**Vastus lateralis metabolites after 8 weeks of treadmill endurance training in female F344 rats**

Female Fischer 344 rats aged about 6 months trained on a treadmill five days a week for 8 weeks, progressing to 50-minute sessions at roughly 70% of maximal oxygen uptake, and were compared with sedentary controls from the same cohort kept on a stationary treadmill. Vastus lateralis muscle was analysed by hydrophilic interaction chromatography and positive-mode mass spectrometry. Endurance training typically expands mitochondrial capacity and fat oxidation in muscle.

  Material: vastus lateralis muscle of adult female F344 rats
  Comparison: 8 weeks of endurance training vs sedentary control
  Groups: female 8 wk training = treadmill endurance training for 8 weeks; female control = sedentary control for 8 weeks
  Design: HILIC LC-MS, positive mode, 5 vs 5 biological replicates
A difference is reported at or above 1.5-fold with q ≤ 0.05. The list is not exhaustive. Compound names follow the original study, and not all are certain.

Of 193 compounds compared, 2 were higher and 1 lower in “female 8 wk training” than in “female control”.

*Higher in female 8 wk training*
  1-Methylnicotinamide [1.7x, 5/5 agree]
  Pantothenic acid [1.6x, 5/5 agree]

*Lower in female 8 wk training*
  PC O-36:5 [1.5x, 5/5 agree]

1-Methylnicotinamide, made from nicotinamide by nicotinamide N-methyltransferase, is higher after training, as is pantothenic acid, the vitamin precursor of coenzyme A. The ether-linked phosphatidylcholine PC O-36:5 is lower.